Proteome of liver from young adult UM-HET3 mice given 4EGI-1 or solvent (rows 1–360 of 2886)

Livers were taken from young adult, genetically heterogeneous UM-HET3 mice of both sexes. The mice had received daily intraperitoneal injections of either DMSO alone or 4EGI-1 for five days, followed by an 18-hour fast. 4EGI-1 is a small molecule that blocks the eIF4E–eIF4G interaction, which suppresses cap-dependent translation and favours cap-independent translation of certain mRNAs. Both groups are combined here to describe what the liver contains.

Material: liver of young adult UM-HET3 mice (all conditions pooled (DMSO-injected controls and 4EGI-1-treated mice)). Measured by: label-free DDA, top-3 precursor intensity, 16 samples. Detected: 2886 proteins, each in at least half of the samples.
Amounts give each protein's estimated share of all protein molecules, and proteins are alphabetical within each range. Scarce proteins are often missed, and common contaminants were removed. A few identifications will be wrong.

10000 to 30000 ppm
Gene	Accession	Description
Fabp1	P12710	Fatty acid-binding protein, liver
Hba	P01942	Hemoglobin subunit alpha
Hbb-b1	P02088	Hemoglobin subunit beta-1

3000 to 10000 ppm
Gene name	Protein id	Name
Acaa2	Q8BWT1	3-ketoacyl-CoA thiolase, mitochondrial
Adh1	P00329	Alcohol dehydrogenase 1
Ahcy	P50247	Adenosylhomocysteinase
Alb	P07724	Albumin
Aldh1a1	P24549	Aldehyde dehydrogenase 1A1
Aldh2	P47738	Aldehyde dehydrogenase, mitochondrial
Aldob	Q91Y97	Fructose-bisphosphate aldolase B
Arg1	Q61176	Arginase-1
Ass1	P16460	Argininosuccinate synthase
Atp5f1a	Q03265	ATP synthase F(1) complex subunit alpha, mitochondrial
Atp5f1b	P56480	ATP synthase F(1) complex catalytic subunit beta, mitochondrial
Bhmt	O35490	Betaine--homocysteine S-methyltransferase 1
Ca3	P16015	Carbonic anhydrase 3
Cat	P24270	Catalase
Cps1	Q8C196	Carbamoyl-phosphate synthase [ammonia], mitochondrial
Cyb5a	P56395	Cytochrome b5
Ddt	O35215	D-dopachrome decarboxylase
Eef1a1	P10126	Elongation factor 1-alpha 1
Ftl1	P29391	Ferritin light chain 1
Glud1	P26443	Glutamate dehydrogenase 1, mitochondrial
Gstm1	P10649	Glutathione S-transferase Mu 1
Gstp1	P19157	Glutathione S-transferase P 1
Hbb-b2	P02089	Hemoglobin subunit beta-2
Hbb-bs	A8DUK4	Beta-globin
Hmgcs2	P54869	Hydroxymethylglutaryl-CoA synthase, mitochondrial
Mdh1	P14152	Malate dehydrogenase, cytoplasmic
Mdh2	P08249	Malate dehydrogenase, mitochondrial
Ppia	P17742	Peptidyl-prolyl cis-trans isomerase A
Prdx1	P35700	Peroxiredoxin-1
Rgn	Q64374	Regucalcin
Rida	P52760	2-iminobutanoate/2-iminopropanoate deaminase
Sod1	P08228	Superoxide dismutase [Cu-Zn]
Sult1e1	P49891	Sulfotransferase 1E1

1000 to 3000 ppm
Symbol	Accession	Protein
Abhd14b	Q8VCR7	Putative protein-lysine deacylase ABHD14B
Acaa1a	Q921H8	3-ketoacyl-CoA thiolase A, peroxisomal
Acaa1b	Q8VCH0	3-ketoacyl-CoA thiolase B, peroxisomal
Acad9	Q8JZN5	Complex I assembly factor ACAD9, mitochondrial
Acadl	P51174	Long-chain specific acyl-CoA dehydrogenase, mitochondrial
Acadm	P45952	Medium-chain specific acyl-CoA dehydrogenase, mitochondrial
Acat1	Q8QZT1	Acetyl-CoA acetyltransferase, mitochondrial
Acat2	Q8CAY6	Acetyl-CoA acetyltransferase, cytosolic
Acat3	Q80X81	Acetyl-Coenzyme A acetyltransferase 3
Aco2	Q99KI0	Aconitate hydratase, mitochondrial
Acox1	Q9R0H0	Peroxisomal acyl-coenzyme A oxidase 1
Acsl1	P41216	Long-chain-fatty-acid--CoA ligase 1
Acsm1	Q91VA0	Acyl-coenzyme A synthetase ACSM1, mitochondrial
Adh5	P28474	Alcohol dehydrogenase class-3
Adk	P55264	Adenosine kinase
Agmat	A2AS89	Guanidino acid hydrolase, mitochondrial
Akr1a1	Q9JII6	Aldo-keto reductase family 1 member A1
Akr1c6	P70694	Estradiol 17 beta-dehydrogenase 5
Akr7a2	Q8CG76	Aflatoxin B1 aldehyde reductase member 2
Alad	P10518	Delta-aminolevulinic acid dehydratase
Aldh1l1	Q8R0Y6	Cytosolic 10-formyltetrahydrofolate dehydrogenase
Aldh4a1	Q8CHT0	Delta-1-pyrroline-5-carboxylate dehydrogenase, mitochondrial
Aldh6a1	Q9EQ20	Methylmalonate-semialdehyde/malonate-semialdehyde dehydrogenase [acylating], mitochondrial
Aldh7a1	Q9DBF1	Alpha-aminoadipic semialdehyde dehydrogenase
Aldh8a1	Q8BH00	2-aminomuconic semialdehyde dehydrogenase
Asgr1	P34927	Asialoglycoprotein receptor 1
Asl	Q91YI0	Argininosuccinate lyase
Atp5f1d	Q9D3D9	ATP synthase F(1) complex subunit delta, mitochondrial
Atp5f1e	P56382	ATP synthase F(1) complex subunit epsilon, mitochondrial
Atp5mf	P56135	ATP synthase F(0) complex subunit f, mitochondrial
Atp5mk	Q78IK2	ATP synthase F(0) complex subunit k, mitochondrial
Atp5pd	Q9DCX2	ATP synthase peripheral stalk subunit d, mitochondrial
Atp5po	Q9DB20	ATP synthase peripheral stalk subunit OSCP, mitochondrial
Bdh1	Q80XN0	D-beta-hydroxybutyrate dehydrogenase, mitochondrial
Calr	P14211	Calreticulin
Ces1	Q8VCC2	Liver carboxylesterase 1
Ces1d	Q8VCT4	Carboxylesterase 1D
Ces1f	Q91WU0	Carboxylesterase 1F
Ces2a	Q8QZR3	Pyrethroid hydrolase Ces2a
Ces3a	Q63880	Carboxylesterase 3A
Cox4i1	P19783	Cytochrome c oxidase subunit 4 isoform 1, mitochondrial
Cox5a	P12787	Cytochrome c oxidase subunit 5A, mitochondrial
Cox6a1	P43024	Cytochrome c oxidase subunit 6A1, mitochondrial
Cox6b1	P56391	Cytochrome c oxidase subunit 6B1
Cth	Q8VCN5	Cystathionine gamma-lyase
Cyb5b	Q9CQX2	Cytochrome b5 type B
Cyb5r3	Q9DCN2	NADH-cytochrome b5 reductase 3
Cyc1	Q9D0M3	Cytochrome c1, heme protein, mitochondrial
Cycs	P62897	Cytochrome c, somatic
Cyp1a2	P00186	Cytochrome P450 1A2
Cyp2c29	Q64458	Cytochrome P450 2C29
Cyp2d10	P24456	Cytochrome P450 2D10
Cyp2e1	Q05421	Cytochrome P450 2E1
Dbi	P31786	Acyl-CoA-binding protein
Decr1	Q9CQ62	2,4-dienoyl-CoA reductase [(3E)-enoyl-CoA-producing], mitochondrial
Dmgdh	Q9DBT9	Dimethylglycine dehydrogenase, mitochondrial
Echs1	Q8BH95	Enoyl-CoA hydratase, mitochondrial
Eef1b	O70251	Elongation factor 1-beta
Eef2	P58252	Elongation factor 2
Ehhadh	Q9DBM2	Peroxisomal bifunctional enzyme
Eno1	P17182	Alpha-enolase
Ephx2	P34914	Bifunctional epoxide hydrolase 2
Esd	Q9R0P3	S-formylglutathione hydrolase
Etfa	Q99LC5	Electron transfer flavoprotein subunit alpha, mitochondrial
Etfb	Q9DCW4	Electron transfer flavoprotein subunit beta
Fah	P35505	Fumarylacetoacetase
Fbp1	Q9QXD6	Fructose-1,6-bisphosphatase 1
Fh	P97807	Fumarate hydratase, mitochondrial
Fmo5	P97872	Flavin-containing monooxygenase 5
Gatd3	Q9D172	Glutamine amidotransferase-like class 1 domain-containing protein 3, mitochondrial
Gba1	P17439	Lysosomal acid glucosylceramidase
Glo1	Q9CPU0	Lactoylglutathione lyase
Glul	P15105	Glutamine synthetase
Gnmt	Q9QXF8	Glycine N-methyltransferase
Got1	P05201	Aspartate aminotransferase, cytoplasmic
Got2	P05202	Aspartate aminotransferase, mitochondrial
Gpx1	P11352	Glutathione peroxidase 1
Gsta3	P30115	Glutathione S-transferase A3
Gstz1	Q9WVL0	Maleylacetoacetate isomerase
H1-4	P43274	Histone H1.4
H3c2	P84228	Histone H3.2
H4c1	P62806	Histone H4
Haao	Q78JT3	3-hydroxyanthranilate 3,4-dioxygenase
Hacl1	Q9QXE0	2-hydroxyacyl-CoA lyase 1
Hadh	Q61425	Hydroxyacyl-coenzyme A dehydrogenase, mitochondrial
Hadha	Q8BMS1	Trifunctional enzyme subunit alpha, mitochondrial
Hadhb	Q99JY0	Trifunctional enzyme subunit beta, mitochondrial
Hgd	O09173	Homogentisate 1,2-dioxygenase
Hint1	P70349	Adenosine 5'-monophosphoramidase HINT1
Hpd	P49429	4-hydroxyphenylpyruvate dioxygenase
Hsd17b4	P51660	Peroxisomal multifunctional enzyme type 2
Hsp90ab1	P11499	Heat shock protein HSP 90-beta
Hsp90b1	P08113	Endoplasmin
Hspa5	P20029	Endoplasmic reticulum chaperone BiP
Hspa8	P63017	Heat shock cognate 71 kDa protein
Hspa9	P38647	Stress-70 protein, mitochondrial
Hspd1	P63038	60 kDa heat shock protein, mitochondrial
Hspe1	Q64433	10 kDa heat shock protein, mitochondrial
Idh1	O88844	Isocitrate dehydrogenase [NADP] cytoplasmic
Inmt	P40936	Indolethylamine N-methyltransferase
Khk	P97328	Ketohexokinase
Krt18	P05784	Keratin, type I cytoskeletal 18
Krt8	P11679	Keratin, type II cytoskeletal 8
Ldha	P06151	L-lactate dehydrogenase A chain
Lgals9	O08573	Galectin-9
Mat1a	Q91X83	S-adenosylmethionine synthase isoform type-1
Mgst1	Q91VS7	Microsomal glutathione S-transferase 1
Mif	P34884	Macrophage migration inhibitory factor
Mtarc2	Q922Q1	Mitochondrial amidoxime reducing component 2
Mtco1	P00397	Cytochrome c oxidase subunit 1
Mtco2	P00405	Cytochrome c oxidase subunit 2
Nipsnap1	O55125	Protein NipSnap homolog 1
Nudt12	Q9DCN1	NAD-capped RNA hydrolase NUDT12
Otc	P11725	Ornithine transcarbamylase, mitochondrial
P4hb	P09103	Protein disulfide-isomerase
Pah	P16331	Phenylalanine-4-hydroxylase
Park7	Q99LX0	Parkinson disease protein 7 homolog
Pc	Q05920	Pyruvate carboxylase, mitochondrial
Pcbd1	P61458	Pterin-4-alpha-carbinolamine dehydratase
Pdia3	P27773	Protein disulfide-isomerase A3
Pdia6	Q922R8	Protein disulfide-isomerase A6
Pebp1	P70296	Phosphatidylethanolamine-binding protein 1
Pecr	Q99MZ7	Peroxisomal trans-2-enoyl-CoA reductase
Pfn1	P62962	Profilin-1
Pgam1	Q9DBJ1	Phosphoglycerate mutase 1
Pgk1	P09411	Phosphoglycerate kinase 1
Pgrmc1	O55022	Membrane-associated progesterone receptor component 1
Pon1	P52430	Serum paraoxonase/arylesterase 1
Ppa1	Q9D819	Inorganic pyrophosphatase
Prdx2	Q61171	Peroxiredoxin-2
Prdx5	P99029	Peroxiredoxin-5, mitochondrial
Prdx6	O08709	Peroxiredoxin-6
Q91V76	Q91V76	Ester hydrolase C11orf54 homolog
Qdpr	Q8BVI4	Dihydropteridine reductase
Rack1	P68040	Small ribosomal subunit protein RACK1
Rbbp4	Q60972	Histone-binding protein RBBP4
Rdh7	O88451	Retinol dehydrogenase 7
Rpl12	P35979	Large ribosomal subunit protein uL11
Rpl18	P35980	Large ribosomal subunit protein eL18
Rpl21	O09167	Large ribosomal subunit protein eL21
Rpl23	P62830	Large ribosomal subunit protein uL14
Rpl24	Q8BP67	Large ribosomal subunit protein eL24
Rpl27	P61358	Large ribosomal subunit protein eL27
Rpl34	Q9D1R9	Large ribosomal subunit protein eL34
Rplp0	P14869	Large ribosomal subunit protein uL10
Rplp1	P47955	Large ribosomal subunit protein P1
Rplp2	P99027	Large ribosomal subunit protein P2
Rps11	P62281	Small ribosomal subunit protein uS17
Rps14	P62264	Small ribosomal subunit protein uS11
Rps17	P63276	Small ribosomal subunit protein eS17
Rps2	P25444	Small ribosomal subunit protein uS5
Rps25	P62852	Small ribosomal subunit protein eS25
Rps3	P62908	Small ribosomal subunit protein uS3
Rpsa	P14206	Small ribosomal subunit protein uS2
Sardh	Q99LB7	Sarcosine dehydrogenase, mitochondrial
Scp2	P32020	Sterol carrier protein 2
Sdha	Q8K2B3	Succinate dehydrogenase [ubiquinone] flavoprotein subunit, mitochondrial
Sec14l2	Q99J08	SEC14-like protein 2
Selenbp1	P17563	Methanethiol oxidase
Selenbp2	Q63836	Selenium-binding protein 2
Slc25a3	Q8VEM8	Solute carrier family 25 member 3
Slc25a5	P51881	ADP/ATP translocase 2
Smarcc1	P97496	SWI/SNF complex subunit SMARCC1
Sord	Q64442	Sorbitol dehydrogenase
Spg7	Q3ULF4	Mitochondrial inner membrane m-AAA protease component paraplegin
Srp68	Q8BMA6	Signal recognition particle subunit SRP68
Stard10	Q9JMD3	START domain-containing protein 10
Stt3b	Q3TDQ1	Dolichyl-diphosphooligosaccharide--protein glycosyltransferase subunit STT3B
Suclg1	Q9WUM5	Succinate--CoA ligase [ADP/GDP-forming] subunit alpha, mitochondrial
Suclg2	Q9Z2I8	Succinate--CoA ligase [GDP-forming] subunit beta, mitochondrial
Sult1a1	P52840	Sulfotransferase 1A1
Tex264	E9Q137	Testis-expressed protein 264 homolog
Tf	Q921I1	Serotransferrin
Tkfc	Q8VC30	Triokinase/FMN cyclase
Tkt	P40142	Transketolase
Tmem205	Q91XE8	Transmembrane protein 205
Tmt1b	Q9DD20	Thiol S-methyltransferase TMT1B
Tpi1	P17751	Triosephosphate isomerase
Tpt1	P63028	Translationally-controlled tumor protein
Tst	P52196	Thiosulfate sulfurtransferase
Tufm	Q8BFR5	Elongation factor Tu, mitochondrial
Txn	P10639	Thioredoxin
Ube2n	P61089	Ubiquitin-conjugating enzyme E2 N
Uox	P25688	Uricase
Uqcrc1	Q9CZ13	Cytochrome b-c1 complex subunit 1, mitochondrial
Uqcrc2	Q9DB77	Cytochrome b-c1 complex subunit 2, mitochondrial
Urah	Q9CRB3	5-hydroxyisourate hydrolase
Uroc1	Q8VC12	Urocanate hydratase

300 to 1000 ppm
Gene	Protein id	Protein
Abat	P61922	4-aminobutyrate aminotransferase, mitochondrial
Acads	Q07417	Short-chain specific acyl-CoA dehydrogenase, mitochondrial
Aco1	P28271	Cytoplasmic aconitate hydratase
Acsf2	Q8VCW8	Medium-chain acyl-CoA ligase ACSF2, mitochondrial
Agxt	O35423	Alanine--glyoxylate aminotransferase
Aifm1	Q9Z0X1	Apoptosis-inducing factor 1, mitochondrial
Ak2	Q9WTP6	Adenylate kinase 2, mitochondrial
Akr1c14	Q91WT7	3-alpha-hydroxysteroid dehydrogenase type 1
Aldh1a7	O35945	Aldehyde dehydrogenase, cytosolic 1
Aldh3a2	P47740	Aldehyde dehydrogenase family 3 member A2
Aldh9a1	Q9JLJ2	4-trimethylaminobutyraldehyde dehydrogenase
Alyref	O08583	THO complex subunit 4
Apoa1	Q00623	Apolipoprotein A-I
Atox1	O08997	Copper transport protein ATOX1
Atp5f1c	Q91VR2	ATP synthase F(1) complex subunit gamma, mitochondrial
B2m	P01887	Beta-2-microglobulin
Baat	Q91X34	Bile acid-CoA:amino acid N-acyltransferase
Bckdha	P50136	2-oxoisovalerate dehydrogenase subunit alpha, mitochondrial
Bckdhb	Q6P3A8	2-oxoisovalerate dehydrogenase subunit beta, mitochondrial
Bhmt2	Q91WS4	S-methylmethionine--homocysteine S-methyltransferase BHMT2
Blvrb	Q923D2	Flavin reductase (NADPH)
Bphl	Q8R164	Serine hydrolase BPHL
Cd81	P35762	CD81 antigen
Ces3b	Q8VCU1	Carboxylesterase 3B
Cfl1	P18760	Cofilin-1
Cmpk1	Q9DBP5	UMP-CMP kinase
Comt	O88587	Catechol O-methyltransferase
Cox5b	P19536	Cytochrome c oxidase subunit 5B, mitochondrial
Cs	Q9CZU6	Citrate synthase, mitochondrial
Cyp2a12	P56593	Cytochrome P450 2A12
Cyp2c54	Q6XVG2	Cytochrome P450 2C54
Cyp2d26	Q8CIM7	Cytochrome P450 2D26
Cyp4a12a	Q91WL5	Cytochrome P450 4A12A
Dld	O08749	Dihydrolipoyl dehydrogenase, mitochondrial
Dpys	Q9EQF5	Dihydropyrimidinase
Eci1	P42125	Enoyl-CoA delta isomerase 1, mitochondrial
Eci2	Q9WUR2	Enoyl-CoA delta isomerase 2
Eef1d	P57776	Elongation factor 1-delta
Eef1g	Q9D8N0	Elongation factor 1-gamma
Erc1	Q99MI1	ELKS/Rab6-interacting/CAST family member 1
Etfdh	Q921G7	Electron transfer flavoprotein-ubiquinone oxidoreductase, mitochondrial
Fasn	P19096	Fatty acid synthase
Ftcd	Q91XD4	Formimidoyltransferase-cyclodeaminase
Galm	Q8K157	Galactose mutarotase
Gcdh	Q60759	Glutaryl-CoA dehydrogenase, mitochondrial
Gchfr	P99025	GTP cyclohydrolase 1 feedback regulatory protein
Gcsh	Q91WK5	Glycine cleavage system H protein, mitochondrial
Gdi2	Q61598	Rab GDP dissociation inhibitor beta
Gpd1	P13707	Glycerol-3-phosphate dehydrogenase [NAD(+)], cytoplasmic
Gpt	Q8QZR5	Alanine aminotransferase 1
Grhpr	Q91Z53	Glyoxylate reductase/hydroxypyruvate reductase
H1-0	P10922	Histone H1.0
H2-T23	P06339	H-2 class I histocompatibility antigen, D-37 alpha chain
Hebp1	Q9R257	Heme-binding protein 1
Hibadh	Q99L13	3-hydroxyisobutyrate dehydrogenase, mitochondrial
Hint2	Q9D0S9	Adenosine 5'-monophosphoramidase HINT2
Hmgcl	P38060	Hydroxymethylglutaryl-CoA lyase, mitochondrial
Hnrnpa2b1	O88569	Heterogeneous nuclear ribonucleoproteins A2/B1
Hnrnpl	Q8R081	Heterogeneous nuclear ribonucleoprotein L
Hoga1	Q9DCU9	4-hydroxy-2-oxoglutarate aldolase, mitochondrial
Hsd11b1	P50172	11-beta-hydroxysteroid dehydrogenase 1
Hsd17b10	O08756	3-hydroxyacyl-CoA dehydrogenase type-2
Itpa	Q9D892	Inosine triphosphate pyrophosphatase
Ivd	Q9JHI5	Isovaleryl-CoA dehydrogenase, mitochondrial
Lap3	Q9CPY7	Cytosol aminopeptidase
Maob	Q8BW75	Amine oxidase [flavin-containing] B
Me1	P06801	NADP-dependent malic enzyme
Mettl26	Q9DCS2	Methyltransferase-like 26
Mpst	Q99J99	3-mercaptopyruvate sulfurtransferase
Mrpl2	Q9D773	Large ribosomal subunit protein uL2m
Mtarc1	Q9CW42	Mitochondrial amidoxime-reducing component 1
Mthfd1	Q922D8	C-1-tetrahydrofolate synthase, cytoplasmic
Mug1	P28665	Murinoglobulin-1
Ndrg2	Q9QYG0	Protein NDRG2
Ndufa3	Q9CQ91	NADH dehydrogenase [ubiquinone] 1 alpha subcomplex subunit 3
Ndufa4	Q62425	Cytochrome c oxidase subunit NDUFA4
Ndufb7	Q9CR61	NADH dehydrogenase [ubiquinone] 1 beta subcomplex subunit 7
Nit2	Q9JHW2	Omega-amidase NIT2
Oat	P29758	Ornithine aminotransferase, mitochondrial
Pbld1	Q9DCG6	Phenazine biosynthesis-like domain-containing protein 1
Pcbp1	P60335	Poly(rC)-binding protein 1
Pf4	Q9Z126	Platelet factor 4
Pgm1	Q9D0F9	Phosphoglucomutase-1
Phb1	P67778	Prohibitin 1
Phb2	O35129	Prohibitin-2
Ppib	P24369	Peptidyl-prolyl cis-trans isomerase B
Prdx3	P20108	Thioredoxin-dependent peroxide reductase, mitochondrial
Psma5	Q9Z2U1	Proteasome subunit alpha type-5
Pygl	Q9ET01	Glycogen phosphorylase, liver form
Rhoa	Q9QUI0	Transforming protein RhoA
Rpl10	Q6ZWV3	Large ribosomal subunit protein uL16
Rpl13	P47963	Large ribosomal subunit protein eL13
Rpl19	P84099	Large ribosomal subunit protein eL19
Rpl22	P67984	Large ribosomal subunit protein eL22
Rpl27a	P14115	Large ribosomal subunit protein uL15
Rpl3	P27659	Large ribosomal subunit protein uL3
Rpl36	P47964	Large ribosomal subunit protein eL36
Rpl4	Q9D8E6	Large ribosomal subunit protein uL4
Rpl5	P47962	Large ribosomal subunit protein uL18
Rpl6	P47911	Large ribosomal subunit protein eL6
Rps15	P62843	Small ribosomal subunit protein uS19
Rps16	P14131	Small ribosomal subunit protein uS9
Rps19	Q9CZX8	Small ribosomal subunit protein eS19
Rps21	Q9CQR2	Small ribosomal subunit protein eS21
Rps23	P62267	Small ribosomal subunit protein uS12
Rps24	P62849	Small ribosomal subunit protein eS24
Rps27a	P62983	Ubiquitin-ribosomal protein eS31 fusion protein
Rps7	P62082	Small ribosomal subunit protein eS7
Rps8	P62242	Small ribosomal subunit protein eS8
Sdhb	Q9CQA3	Succinate dehydrogenase [ubiquinone] iron-sulfur subunit, mitochondrial
Sds	Q8VBT2	L-serine dehydratase/L-threonine deaminase
Serpina1d	Q00897	Alpha-1-antitrypsin 1-4
Sfxn1	Q99JR1	Sideroflexin-1
Shmt1	P50431	Serine hydroxymethyltransferase, cytosolic
Slc25a10	Q9QZD8	Mitochondrial dicarboxylate carrier
Slc25a13	Q9QXX4	Electrogenic aspartate/glutamate antiporter SLC25A13, mitochondrial
Slc27a2	O35488	Long-chain fatty acid transport protein 2
Slc27a5	Q4LDG0	Long-chain fatty acid transport protein 5
Sod2	P09671	Superoxide dismutase [Mn], mitochondrial
Spr	Q64105	Sepiapterin reductase
Ssr1	Q9CY50	Translocon-associated protein subunit alpha
Ssr3	Q9DCF9	Translocon-associated protein subunit gamma
Suox	Q8R086	Sulfite oxidase, mitochondrial
Ttr	P07309	Transthyretin
Tuba1c	P68373	Tubulin alpha-1C chain
Tuba4a	P68368	Tubulin alpha-4A chain
Ugdh	O70475	UDP-glucose 6-dehydrogenase
Ugt1a1	Q63886	UDP-glucuronosyltransferase 1A1
Ugt1a10	E9PXN7	UDP-glucuronosyltransferase
Ugt2b1	Q8R084	UDP-glucuronosyltransferase
Ugt2b17	P17717	UDP-glucuronosyltransferase 2B17
Ugt2b34	Q8K154	UDP-glucuronosyltransferase
Uqcrfs1	Q9CR68	Cytochrome b-c1 complex subunit Rieske, mitochondrial
Vcp	Q01853	Transitional endoplasmic reticulum ATPase
Vdac1	Q60932	Non-selective voltage-gated ion channel VDAC1
Vkorc1	Q9CRC0	Vitamin K epoxide reductase complex subunit 1

The most abundant proteins are classic hepatocyte markers, including liver fatty acid-binding protein, four urea cycle enzymes (Cps1, Otc, Ass1, Arg1), betaine–homocysteine methyltransferase and several glutathione S-transferases. Mitochondrial HMG-CoA synthase (Hmgcs2), the ketogenic enzyme, ranks high, which fits the overnight fast before sampling. Haemoglobin chains come from blood retained in the tissue and are not made by liver cells.